## Arabidopsis thaliana At3g54760 (Dentin sialophosphoprotein-like protein) [AT3G54760]

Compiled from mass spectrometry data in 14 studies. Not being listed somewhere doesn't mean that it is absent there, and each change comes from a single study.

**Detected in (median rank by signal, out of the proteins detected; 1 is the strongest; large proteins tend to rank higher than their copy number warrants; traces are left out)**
- seed: #2000 of 7800 (1 study)
- leaf epidermis: #1600 of 3700 (1 study)
- dry seed: #1400 of 2800 (1 study)
- leaf epidermis (Arabidopsis thaliana with Fusarium graminearum): #1700 of 3600 (1 study)
- whole plant: #2400 of 6500 (3 studies, 2100 to 3400)
- leaf: #1800 of 3000 (3 studies, 1500 to 2000)
- seedling: #2900 of 4900 (4 studies, 1300 to 3400)

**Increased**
- Arabidopsis thaliana Col-0 plants | carbon starvation vs control with carbon | 1.7x (n=4)

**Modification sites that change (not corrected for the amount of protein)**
- S481 and/or S487 phosphorylation (AT3G54760): Arabidopsis thaliana suspension cell cultures | phosphate vs phosphate-starved | quantified only in phosphate (n=4)